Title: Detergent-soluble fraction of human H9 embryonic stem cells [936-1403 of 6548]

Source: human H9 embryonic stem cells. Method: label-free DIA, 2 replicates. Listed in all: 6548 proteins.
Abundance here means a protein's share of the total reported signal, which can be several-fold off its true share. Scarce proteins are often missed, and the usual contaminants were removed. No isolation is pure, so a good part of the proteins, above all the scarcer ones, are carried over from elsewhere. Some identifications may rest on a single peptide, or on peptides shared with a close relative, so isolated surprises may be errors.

- CSRP2	180 ppm, usual location: nucleus
- ATP5MJ	180 ppm, usual location: mitochondrion
- STT3A	180 ppm, usual location: endoplasmic reticulum
- HNRNPH3	180 ppm, usual location: nucleus
- HDLBP	180 ppm, usual location: cytoplasm and nucleus
- NPM3	180 ppm, usual location: nucleus and nucleolus
- MANF	180 ppm, usual location: secreted and endoplasmic reticulum
- UBQLN1	180 ppm, usual location: cytoplasm and nucleus
- CKMT1A	180 ppm, usual location: mitochondrion
- RIPK1	180 ppm, usual location: cytoplasm and cell membrane
- RPA1	180 ppm, usual location: nucleus and pml body
- ADSL	180 ppm
- ATP6V1B2	180 ppm, usual location: apical cell membrane and melanosome
- TPD52L2	180 ppm
- VDAC3	180 ppm, usual location: mitochondrion and membrane
- SEC11A	180 ppm, usual location: endoplasmic reticulum
- CHD4	180 ppm, usual location: nucleus and cytoplasm
- SRSF11	180 ppm, usual location: nucleus
- UBE2S	180 ppm
- EIF3H	180 ppm, usual location: cytoplasm
- MCMBP	180 ppm, usual location: nucleus
- EBNA1BP2	180 ppm, usual location: nucleus and nucleolus
- NDUFV2	180 ppm, usual location: mitochondrion
- EXTL2	180 ppm, usual location: endoplasmic reticulum and secreted
- DAP3	180 ppm, usual location: mitochondrion
- PFDN5	180 ppm, usual location: nucleus and cytoplasm
- NUP107	180 ppm, usual location: nucleus and nuclear pore complex
- MLEC	180 ppm, usual location: endoplasmic reticulum
- AP2A1	180 ppm, usual location: cell membrane and membrane
- ALDOC	180 ppm
- CHORDC1	180 ppm
- REEP5	180 ppm, usual location: endoplasmic reticulum and sarcoplasmic reticulum membrane
- TM9SF3	180 ppm, usual location: membrane
- SRSF10	180 ppm, usual location: nucleus and cytoplasm
- LAMTOR5	180 ppm, usual location: lysosome and cytoplasm
- NDUFS7	180 ppm, usual location: mitochondrion
- ACTR1A	180 ppm, usual location: cytoplasm and cytoskeleton
- ECPAS	180 ppm, usual location: endoplasmic reticulum and endosome
- NUP93	180 ppm, usual location: nucleus and nuclear pore complex
- ACO2	170 ppm, usual location: mitochondrion
- CALB1	170 ppm
- SEPHS1	170 ppm, usual location: cell membrane and nucleus
- TOP1	170 ppm, usual location: nucleus and nucleolus
- COPA	170 ppm, usual location: cytoplasm and Golgi
- DDX42	170 ppm, usual location: cytoplasm and nucleus
- POR	170 ppm, usual location: endoplasmic reticulum
- TPM2	170 ppm, usual location: cytoplasm and cytoskeleton
- H2AC4/H2AC25/H2AC6	170 ppm, usual location: nucleus and chromosome
- USO1	170 ppm, usual location: cytoplasm and cytosol
- HNRNPH2	170 ppm, usual location: nucleus and nucleoplasm
- MGST1	170 ppm, usual location: endoplasmic reticulum and mitochondrion
- ATXN2L	170 ppm, usual location: membrane and cytoplasm
- GNAI3	170 ppm, usual location: cytoplasm and cell membrane
- F11R	170 ppm, usual location: cell junction and tight junction
- UFM1	170 ppm, usual location: nucleus and cytoplasm
- NOP16	170 ppm, usual location: nucleus and nucleolus
- BUB3	170 ppm, usual location: nucleus and chromosome
- RIDA	170 ppm, usual location: cytoplasm and nucleus
- PABPN1	170 ppm, usual location: nucleus and cytoplasm
- CBX5	170 ppm, usual location: nucleus and chromosome
- LETM1	170 ppm, usual location: mitochondrion
- SMS	170 ppm
- PEPD	170 ppm
- FUBP3	170 ppm, usual location: nucleus
- COPB2	170 ppm, usual location: cytoplasm and cytosol
- CD81	170 ppm, usual location: cell membrane and basolateral cell membrane
- ISYNA1	170 ppm, usual location: cytoplasm
- CYB5B	170 ppm, usual location: mitochondrion
- PPAT	170 ppm
- GET3	170 ppm, usual location: cytoplasm and endoplasmic reticulum
- TTC1	170 ppm
- NOC3L	170 ppm, usual location: nucleus and nucleolus
- CTNNA2	170 ppm, usual location: cell membrane and cytoplasm
- PFDN4	170 ppm, usual location: nucleus and cytoplasm
- DPY30	170 ppm, usual location: nucleus and Golgi
- TIMM50	170 ppm, usual location: mitochondrion and nucleus
- DPP3	170 ppm, usual location: cytoplasm and cytosol
- RBPMS2	170 ppm, usual location: cytoplasm and nucleus
- YTHDF2	170 ppm, usual location: cytoplasm and cytosol
- PSMB5	170 ppm, usual location: cytoplasm and nucleus
- PSMD13	170 ppm
- DFFA	170 ppm, usual location: cytoplasm
- CCAR1	170 ppm, usual location: cytoplasm and perinuclear region
- LUC7L2	160 ppm, usual location: nucleus and nucleoplasm
- CSTF2T	160 ppm, usual location: nucleus
- RAP1A	160 ppm, usual location: cell membrane and cytoplasm
- ACSL3	160 ppm, usual location: mitochondrion and peroxisome
- STAU1	160 ppm, usual location: cytoplasm and rough endoplasmic reticulum
- NMT1	160 ppm, usual location: cytoplasm and cytosol
- BAG6	160 ppm, usual location: cytoplasm and cytosol
- DSG2	160 ppm, usual location: cell membrane and cell junction
- UQCRQ	160 ppm, usual location: mitochondrion
- COPB1	160 ppm, usual location: cytoplasm and Golgi
- OCIAD2	160 ppm, usual location: endosome and mitochondrion
- PFKP	160 ppm, usual location: cytoplasm
- SLC7A5	160 ppm, usual location: apical cell membrane and cell membrane
- PCMT1	160 ppm, usual location: cytoplasm and cytosol
- PQBP1	160 ppm, usual location: nucleus and cytoplasmic granule
- MAP1LC3B2/MAP1LC3B	160 ppm, usual location: cytoplasmic vesicle and autophagosome membrane
- MAGT1	160 ppm, usual location: cell membrane and endoplasmic reticulum
- AIMP1	160 ppm, usual location: nucleus and cytoplasm
- BZW2	160 ppm, usual location: cytoplasm
- PSMC4	160 ppm, usual location: cytoplasm and nucleus
- ELOB	160 ppm, usual location: nucleus
- SEC63	160 ppm, usual location: endoplasmic reticulum
- DNM2	160 ppm, usual location: cytoplasm and cytoskeleton
- DYNLRB1	160 ppm, usual location: cytoplasm and cytoskeleton
- CHCHD2	160 ppm, usual location: nucleus and mitochondrion
- SGTA	160 ppm, usual location: cytoplasm and nucleus
- HEXB	160 ppm, usual location: lysosome and cytoplasmic vesicle
- ZC3H15	160 ppm, usual location: cytoplasm and nucleus
- IQGAP1	160 ppm, usual location: cell membrane and nucleus
- MAP4	160 ppm, usual location: cytoplasm and cytoskeleton
- TMCO1	160 ppm, usual location: endoplasmic reticulum and Golgi
- MT-ATP6	160 ppm, usual location: mitochondrion
- SRP68	160 ppm, usual location: cytoplasm and nucleus
- CBR1	160 ppm, usual location: cytoplasm
- ME2	160 ppm, usual location: mitochondrion
- DPM1	160 ppm, usual location: endoplasmic reticulum
- CHCHD3	160 ppm, usual location: mitochondrion and cytoplasm
- ENAH	160 ppm, usual location: cytoplasm and cytoskeleton
- PSMD14	160 ppm
- EEF1E1	160 ppm, usual location: cytoplasm and cytosol
- QARS1	160 ppm, usual location: cytoplasm and cytosol
- CEBPZ	160 ppm, usual location: nucleus
- DDX18	160 ppm, usual location: nucleus and nucleolus
- TOMM7	160 ppm, usual location: mitochondrion
- IER3IP1	160 ppm, usual location: endoplasmic reticulum
- EIF3J	160 ppm, usual location: cytoplasm
- MAGOH/MAGOHB	160 ppm, usual location: nucleus and cytoplasm
- TBRG4	160 ppm, usual location: mitochondrion
- ITGA6	160 ppm, usual location: cell membrane
- FTSJ3	160 ppm, usual location: nucleus and nucleolus
- GLG1	160 ppm, usual location: Golgi and cytoplasm
- PMPCB	160 ppm, usual location: mitochondrion
- TPR	160 ppm, usual location: nucleus and nuclear pore complex
- HINT2	160 ppm, usual location: mitochondrion
- MRPS27	160 ppm, usual location: cytoplasm and mitochondrion
- BLVRB	150 ppm, usual location: cytoplasm
- CHTOP	150 ppm, usual location: nucleus and nucleolus
- MRPS22	150 ppm, usual location: mitochondrion
- CORO1B	150 ppm, usual location: cytoplasm and cytoskeleton
- IDH3A	150 ppm, usual location: mitochondrion
- PSMB4	150 ppm, usual location: cytoplasm and nucleus
- DIABLO	150 ppm, usual location: mitochondrion and cytoplasm
- MRTO4	150 ppm, usual location: nucleus and nucleolus
- SRRT	150 ppm, usual location: nucleus and nucleoplasm
- USP11	150 ppm, usual location: nucleus and cytoplasm
- CAPZA2	150 ppm
- PSMD7	150 ppm
- PSMD8	150 ppm
- SNTB2	150 ppm, usual location: membrane and cytoplasmic vesicle
- NPTN	150 ppm, usual location: cell membrane and postsynaptic density
- LSM7	150 ppm, usual location: nucleus
- LYPLA1	150 ppm, usual location: cytoplasm and cell membrane
- LAMTOR1	150 ppm, usual location: lysosome and late endosome membrane
- BAX	150 ppm, usual location: mitochondrion and cytoplasm
- PAK2	150 ppm, usual location: cytoplasm and nucleus
- UGGT1	150 ppm, usual location: endoplasmic reticulum
- DPPA4	150 ppm, usual location: nucleus
- IGF2R	150 ppm, usual location: Golgi and endosome membrane
- CORO1C	150 ppm, usual location: cell membrane and cell projection
- LMNB2	150 ppm, usual location: nucleus
- G6PC3	150 ppm, usual location: endoplasmic reticulum
- ANP32B	150 ppm, usual location: nucleus and cytoplasm
- BYSL	150 ppm, usual location: cytoplasm and nucleus
- FTL	150 ppm, usual location: cytoplasmic vesicle and autophagosome
- CSTB	150 ppm, usual location: cytoplasm and nucleus
- USP39	150 ppm, usual location: nucleus
- PPM1B	150 ppm, usual location: cytoplasm and cytosol
- NCSTN	150 ppm, usual location: membrane and cytoplasmic vesicle membrane
- CASP3	150 ppm, usual location: cytoplasm
- MAP1B	150 ppm, usual location: cytoplasm and cytoskeleton
- DDX19A	150 ppm, usual location: cytoplasm and nucleus
- PPP1CB	150 ppm, usual location: cytoplasm and nucleus
- MRPS9	150 ppm, usual location: mitochondrion
- GOLT1B	150 ppm, usual location: Golgi
- DDX39A	150 ppm, usual location: nucleus and cytoplasm
- ATP1B1	150 ppm, usual location: cell membrane and apical cell membrane
- RPA3	150 ppm, usual location: nucleus
- SORD	150 ppm, usual location: mitochondrion and cell projection
- RNH1	150 ppm, usual location: cytoplasm and nucleus
- SEC22B	150 ppm, usual location: endoplasmic reticulum and Golgi
- NOP58	150 ppm, usual location: nucleus and nucleolus
- RANBP2	150 ppm, usual location: nucleus and nuclear pore complex
- COA6	150 ppm, usual location: mitochondrion
- GSPT1	150 ppm
- SEC23B	150 ppm, usual location: cytoplasmic vesicle and copii-coated vesicle membrane
- S100A11	150 ppm, usual location: cytoplasm and nucleus
- LMAN1	150 ppm, usual location: endoplasmic reticulum and Golgi
- ENO2	150 ppm, usual location: cytoplasm and cell membrane
- GSPT2	150 ppm, usual location: cytoplasm
- HEATR1	140 ppm, usual location: nucleus and nucleolus
- SERPINB9	140 ppm, usual location: cytoplasm
- COPZ1	140 ppm, usual location: cytoplasm and Golgi
- WDR36	140 ppm, usual location: nucleus and nucleolus
- GJA1	140 ppm, usual location: cell membrane and cell junction
- GCN1	140 ppm, usual location: cytoplasm
- HACD3	140 ppm, usual location: endoplasmic reticulum
- NCLN	140 ppm, usual location: endoplasmic reticulum
- PLIN3	140 ppm, usual location: lipid droplet and endosome membrane
- WDR44	140 ppm, usual location: cytoplasm and cytosol
- ERP44	140 ppm, usual location: endoplasmic reticulum
- ACADVL	140 ppm, usual location: mitochondrion
- ANXA7	140 ppm
- ARCN1	140 ppm, usual location: cytoplasm and Golgi
- POLR2F	140 ppm, usual location: nucleus and nucleolus
- SAFB	140 ppm, usual location: nucleus
- RDX	140 ppm, usual location: cell membrane and cytoplasm
- UBXN1	140 ppm, usual location: cytoplasm
- ATP6V1G1	140 ppm, usual location: apical cell membrane
- DCTPP1	140 ppm, usual location: mitochondrion and nucleus
- PPIL1	140 ppm, usual location: nucleus
- ALDH2	140 ppm, usual location: mitochondrion
- MRPL49	140 ppm, usual location: mitochondrion
- ARID3B	140 ppm, usual location: nucleus
- PDCD6IP	140 ppm, usual location: cytoplasm and cytosol
- UBA2	140 ppm, usual location: cytoplasm and nucleus
- RRM2	140 ppm, usual location: cytoplasm and nucleus
- NUP62	140 ppm, usual location: nucleus and nuclear pore complex
- SALL2	140 ppm, usual location: nucleus
- ARPC2	140 ppm, usual location: cytoplasm and cytoskeleton
- PPA2	140 ppm, usual location: mitochondrion
- UBQLN2	140 ppm, usual location: cytoplasm and nucleus
- PRMT5	140 ppm, usual location: cytoplasm and nucleus
- RAP1B	140 ppm, usual location: cell membrane and cytoplasm
- ENY2	140 ppm, usual location: nucleus and nucleoplasm
- TMT1A	140 ppm, usual location: lipid droplet and endoplasmic reticulum
- CLPTM1	140 ppm, usual location: membrane
- SNRPA	140 ppm, usual location: nucleus
- GNA13	140 ppm, usual location: cell membrane and melanosome
- ATAD3A	140 ppm, usual location: mitochondrion
- NUP54	140 ppm, usual location: nucleus and nuclear pore complex
- COPG1	140 ppm, usual location: cytoplasm and Golgi
- CHLSN	140 ppm, usual location: secreted
- CIAPIN1	140 ppm, usual location: cytoplasm and nucleus
- MAT2B	140 ppm
- RDH11	140 ppm, usual location: endoplasmic reticulum
- CDV3	140 ppm, usual location: cytoplasm
- DNAJB11	140 ppm, usual location: endoplasmic reticulum
- TNKS1BP1	140 ppm, usual location: nucleus and cytoplasm
- CTSB	140 ppm, usual location: lysosome and melanosome
- ALDH9A1	140 ppm, usual location: cytoplasm and cytosol
- NDUFA8	140 ppm, usual location: mitochondrion
- MRPL15	140 ppm, usual location: mitochondrion
- ESD	140 ppm, usual location: cytoplasm and cytoplasmic vesicle
- IPO4	140 ppm, usual location: cytoplasm and nucleus
- MIX23	140 ppm
- SMARCA5	140 ppm, usual location: nucleus and chromosome
- CYP20A1	140 ppm, usual location: membrane
- MESD	140 ppm, usual location: endoplasmic reticulum
- UBE2E3	140 ppm, usual location: nucleus and cytoplasm
- NDUFS1	130 ppm, usual location: mitochondrion
- CLINT1	130 ppm, usual location: cytoplasm and perinuclear region
- ZFR	130 ppm, usual location: nucleus and cytoplasm
- PDCD11	130 ppm, usual location: nucleus and nucleolus
- GRHPR	130 ppm
- COPS8	130 ppm, usual location: cytoplasm and nucleus
- NSFL1C	130 ppm, usual location: nucleus and Golgi
- ACSL4	130 ppm, usual location: mitochondrion and peroxisome
- H1-10	130 ppm, usual location: nucleus and chromosome
- COPS7B	130 ppm, usual location: cytoplasm and nucleus
- RBM12	130 ppm, usual location: nucleus
- COX17	130 ppm, usual location: mitochondrion and cytoplasm
- TXNRD1	130 ppm, usual location: cytoplasm and nucleus
- MRPL50	130 ppm, usual location: mitochondrion
- FARSA	130 ppm, usual location: cytoplasm
- H2AC11/H2AC7/H2AC20/…	130 ppm, usual location: nucleus and chromosome
- ARPC5L	130 ppm, usual location: cytoplasm and cytoskeleton
- ACTR1B	130 ppm, usual location: cytoplasm and cytoskeleton
- MRPS7	130 ppm, usual location: mitochondrion
- U2SURP	130 ppm, usual location: nucleus
- RRP1B	130 ppm, usual location: nucleus and nucleolus
- MTCH1	130 ppm, usual location: mitochondrion
- MTREX	130 ppm, usual location: nucleus and nucleoplasm
- GALNT2	130 ppm, usual location: Golgi and secreted
- RAB8A	130 ppm, usual location: cell membrane and Golgi
- FTH1	130 ppm, usual location: cytoplasm and lysosome
- SCFD1	130 ppm, usual location: cytoplasm and endoplasmic reticulum
- USP5	130 ppm, usual location: cytoplasm and stress granule
- GPX8	130 ppm, usual location: membrane
- SELENOF	130 ppm, usual location: endoplasmic reticulum
- PTCD3	130 ppm, usual location: mitochondrion
- DNMT1	130 ppm, usual location: nucleus
- SNX2	130 ppm, usual location: early endosome membrane and cell projection
- MKI67	130 ppm, usual location: chromosome and nucleus
- SNRPB2	130 ppm, usual location: nucleus
- GLDC	130 ppm, usual location: mitochondrion
- SMARCA4	130 ppm, usual location: nucleus
- SAMM50	130 ppm, usual location: mitochondrion and cytoplasm
- TSNAX	130 ppm, usual location: cytoplasm and perinuclear region
- EIF1AX	130 ppm, usual location: cytoplasm
- SUCLA2	130 ppm, usual location: mitochondrion
- VMA21	130 ppm, usual location: endoplasmic reticulum and cytoplasmic vesicle
- SMC4	130 ppm, usual location: nucleus and cytoplasm
- MYCBP	130 ppm, usual location: cytoplasm and nucleus
- EIF3M	130 ppm, usual location: cytoplasm
- TMED7	130 ppm, usual location: endoplasmic reticulum and Golgi
- ATP6AP2	130 ppm, usual location: endoplasmic reticulum and lysosome
- CSTF2	130 ppm, usual location: nucleus
- AARSD1	130 ppm, usual location: cytoplasm
- QKI	130 ppm, usual location: nucleus and cytoplasm
- C11orf98	130 ppm
- GGCT	130 ppm
- HMOX2	130 ppm, usual location: microsome membrane and endoplasmic reticulum
- PAK1	130 ppm, usual location: cytoplasm and cell junction
- RAB21	130 ppm, usual location: endoplasmic reticulum and Golgi
- GPS1	130 ppm, usual location: cytoplasm and nucleus
- GOLM1	130 ppm, usual location: Golgi
- CTPS2	130 ppm
- PRRC1	130 ppm, usual location: Golgi and cytoplasm
- SEPTIN7	130 ppm, usual location: cytoplasm and chromosome
- AURKB	130 ppm, usual location: nucleus and chromosome
- SF3B4	130 ppm, usual location: nucleus
- SRRM1	130 ppm, usual location: nucleus
- VPS35	130 ppm, usual location: cytoplasm and membrane
- ATP5F1E/ATP5F1EP2	130 ppm, usual location: mitochondrion
- ATP6V1E1	130 ppm, usual location: apical cell membrane and cytoplasmic vesicle
- CAPN1	130 ppm, usual location: cytoplasm and cell membrane
- ELOC	130 ppm, usual location: nucleus
- NDUFS2	130 ppm, usual location: mitochondrion
- MAGED2	130 ppm
- NOP53	130 ppm, usual location: nucleus and nucleolus
- GFM1	130 ppm, usual location: mitochondrion
- MRPS14	130 ppm, usual location: mitochondrion
- UBE2K	130 ppm, usual location: cytoplasm
- MOGS	130 ppm, usual location: endoplasmic reticulum
- ATXN10	130 ppm, usual location: cytoplasm and perinuclear region
- AGPS	130 ppm, usual location: peroxisome
- AFG3L2	130 ppm, usual location: mitochondrion
- GAR1	130 ppm, usual location: nucleus and nucleolus
- ZMPSTE24	130 ppm, usual location: endoplasmic reticulum and nucleus
- NOP56	130 ppm, usual location: nucleus and nucleolus
- USP9X	130 ppm, usual location: cytoplasm and cytosol
- HLA-C	130 ppm, usual location: cell membrane and endoplasmic reticulum
- RIF1	130 ppm, usual location: nucleus and chromosome
- CASP6	130 ppm, usual location: cytoplasm and nucleus
- KPNA6	130 ppm
- CNOT1	130 ppm, usual location: cytoplasm and p-body
- ARL8A	120 ppm, usual location: late endosome membrane and lysosome
- PPP6C	120 ppm, usual location: mitochondrion and cytoplasm
- KDM1A	120 ppm, usual location: nucleus and chromosome
- TRMT10C	120 ppm, usual location: mitochondrion
- HYPK	120 ppm, usual location: nucleus and cytoplasm
- CDC73	120 ppm, usual location: nucleus
- SLC7A1	120 ppm, usual location: cell membrane
- MRPS16	120 ppm, usual location: mitochondrion
- COPS6	120 ppm, usual location: nucleus and cytoplasm
- ACO1	120 ppm, usual location: cytoplasm and cytosol
- SEPTIN6	120 ppm, usual location: cytoplasm and cytoskeleton
- RALA	120 ppm, usual location: cell membrane and cleavage furrow
- PPP5C	120 ppm, usual location: nucleus and cytoplasm
- RAB25	120 ppm, usual location: cell membrane and cytoplasmic vesicle
- GSTO1	120 ppm, usual location: cytoplasm and cytosol
- KIF5B	120 ppm, usual location: cytoplasm and cytoskeleton
- GOT1	120 ppm, usual location: cytoplasm
- PAWR	120 ppm, usual location: cytoplasm and nucleus
- NHP2	120 ppm, usual location: nucleus and nucleolus
- DCTN2	120 ppm, usual location: cytoplasm and cytoskeleton
- GNPDA1	120 ppm, usual location: cytoplasm
- LAS1L	120 ppm, usual location: nucleus and nucleolus
- TBCD	120 ppm, usual location: cell junction and tight junction
- NUP210	120 ppm, usual location: nucleus and nuclear pore complex
- MZT2B	120 ppm, usual location: cytoplasm and cytoskeleton
- FADS1	120 ppm, usual location: endoplasmic reticulum and mitochondrion
- UPF1	120 ppm, usual location: cytoplasm and p-body
- XPO5	120 ppm, usual location: nucleus and cytoplasm
- TTK	120 ppm
- PUS1	120 ppm, usual location: mitochondrion and nucleus
- RRM1	120 ppm, usual location: cytoplasm
- TSR1	120 ppm, usual location: nucleus and nucleolus
- UTP3	120 ppm, usual location: nucleus and nucleolus
- PSMD5	120 ppm
- NDUFB4	120 ppm, usual location: mitochondrion
- SDHA	120 ppm, usual location: mitochondrion
- EPB41L2	120 ppm, usual location: cytoplasm and cytoskeleton
- PYM1	120 ppm, usual location: cytoplasm and nucleus
- CXADR	120 ppm, usual location: cell membrane and basolateral cell membrane
- SCAMP2	120 ppm, usual location: Golgi and recycling endosome membrane
- ILVBL	120 ppm, usual location: endoplasmic reticulum
- NLRP2	120 ppm, usual location: cytoplasm
- SEC13	120 ppm, usual location: cytoplasmic vesicle and copii-coated vesicle membrane
- BCLAF1	120 ppm, usual location: cytoplasm and nucleus
- MDN1	120 ppm, usual location: nucleus and nucleolus
- STT3B	120 ppm, usual location: endoplasmic reticulum
- NDUFA2	120 ppm, usual location: mitochondrion
- SCP2	120 ppm, usual location: peroxisome and cytoplasm
- PNPT1	120 ppm, usual location: cytoplasm and mitochondrion
- UCHL3	120 ppm, usual location: cytoplasm
- MCCC2	120 ppm, usual location: mitochondrion
- RO60	120 ppm, usual location: cytoplasm
- MRPL13	120 ppm, usual location: mitochondrion
- POLR1C	120 ppm, usual location: nucleus and nucleolus
- CRMP1	120 ppm, usual location: cytoplasm and cytoskeleton
- H2AZ1/H2AZ2	120 ppm, usual location: nucleus and chromosome
- MPDU1	120 ppm, usual location: membrane
- OXCT1	120 ppm, usual location: mitochondrion
- GDI1	120 ppm, usual location: cytoplasm and Golgi
- DPM3	120 ppm, usual location: endoplasmic reticulum
- GCDH	120 ppm, usual location: mitochondrion
- MPST	120 ppm, usual location: cytoplasm and mitochondrion
- NDUFB8	120 ppm, usual location: mitochondrion
- SEC61A1	120 ppm, usual location: endoplasmic reticulum
- SH3BGRL3	120 ppm, usual location: cytoplasm and cytosol
- NUP155	120 ppm, usual location: nucleus and nuclear pore complex
- COPS2	120 ppm, usual location: cytoplasm and nucleus
- TPP2	120 ppm, usual location: cytoplasm and nucleus
- MAPK15	120 ppm, usual location: cytoplasm and cytoskeleton
- ARL6IP5	120 ppm, usual location: endoplasmic reticulum and cell membrane
- GPX1	120 ppm, usual location: cytoplasm and mitochondrion
- RBM8A	120 ppm, usual location: nucleus and cytoplasm
- OPA1	120 ppm, usual location: mitochondrion
- MTR	120 ppm, usual location: cytoplasm
- OGT	120 ppm, usual location: nucleus and cytoplasm
- PRPF4	120 ppm, usual location: nucleus
- WDR18	120 ppm, usual location: nucleus and nucleolus
- ACADM	120 ppm, usual location: mitochondrion
- NUP35	120 ppm, usual location: nucleus and nuclear pore complex
- SACM1L	120 ppm, usual location: endoplasmic reticulum and Golgi
- DDX23	120 ppm, usual location: nucleus and chromosome
- UBL5	120 ppm, usual location: cytoplasm and nucleus
- GSR	120 ppm, usual location: mitochondrion and cytoplasm
- RPF2	120 ppm, usual location: nucleus and nucleolus
- NMD3	120 ppm, usual location: cytoplasm and nucleus
- MRPL39	120 ppm, usual location: mitochondrion
- RER1	120 ppm, usual location: Golgi
- GRB2	120 ppm, usual location: nucleus and cytoplasm
- PDCD2	110 ppm, usual location: nucleus
- LARP4	110 ppm, usual location: cytoplasm and stress granule
- SLC35A4	110 ppm, usual location: mitochondrion
- SF3B5	110 ppm, usual location: nucleus
- LSS	110 ppm, usual location: endoplasmic reticulum
- PUF60	110 ppm, usual location: nucleus
- LBR	110 ppm, usual location: nucleus and endoplasmic reticulum
- RRS1	110 ppm, usual location: nucleus and nucleolus
- TCERG1	110 ppm, usual location: nucleus
- PRPF40A	110 ppm, usual location: nucleus
- TNPO3	110 ppm, usual location: nucleus and cytoplasm
- MYEF2	110 ppm, usual location: nucleus
- EPHX1	110 ppm, usual location: microsome membrane and endoplasmic reticulum
- B2M	110 ppm, usual location: secreted and cell surface
- ALDH3A2	110 ppm, usual location: microsome membrane and endoplasmic reticulum
- UBE2R2	110 ppm
- EDC4	110 ppm, usual location: cytoplasm and p-body
- PYCR1	110 ppm, usual location: mitochondrion
- SLC38A2	110 ppm, usual location: cell membrane
- NDUFS8	110 ppm, usual location: mitochondrion
- TMED2	110 ppm, usual location: cytoplasmic vesicle membrane and cytoplasmic vesicle
- COA3	110 ppm, usual location: mitochondrion
- SARS2	110 ppm, usual location: mitochondrion
- CISD1	110 ppm, usual location: mitochondrion
- NDUFA5	110 ppm, usual location: mitochondrion
- MRPL17	110 ppm, usual location: mitochondrion
- PIN1	110 ppm, usual location: nucleus and cytoplasm
- DDX47	110 ppm, usual location: nucleus and nucleolus
- EXOSC4	110 ppm, usual location: cytoplasm and nucleus
- CLPX	110 ppm, usual location: mitochondrion
- NCAPG	110 ppm, usual location: nucleus and cytoplasm
- ZRANB2	110 ppm, usual location: nucleus
- GRWD1	110 ppm, usual location: nucleus and nucleolus
- NDUFB10	110 ppm, usual location: mitochondrion
- USP7	110 ppm, usual location: nucleus and cytoplasm
- BAZ1B	110 ppm, usual location: nucleus
- AAAS	110 ppm, usual location: nucleus and nuclear pore complex
- TLN1	110 ppm, usual location: cell projection and ruffle membrane
- PDXDC1	110 ppm
- CPSF3	110 ppm, usual location: nucleus
- NAPA	110 ppm, usual location: cell membrane